# Staphylococcus aureus SAUSA300_0463 (Initiation-control protein YabA)

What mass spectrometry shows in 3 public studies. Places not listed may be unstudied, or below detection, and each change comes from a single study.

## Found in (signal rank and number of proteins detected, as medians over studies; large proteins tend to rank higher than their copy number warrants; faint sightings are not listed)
• cultured cells  #1100 of 1900 (2 studies, 1000 to 1200)

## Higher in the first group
• 6 h vs 3 h of growth — secreted proteins from Staphylococcus aureus USA300 LAC cultures grown in TSB — 3.9× (n=4)

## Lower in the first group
• growth on bovine serum vs growth on BHI — Staphylococcus aureus JE2 (MRSA) cultures grown on agar — 4.6× (n=5)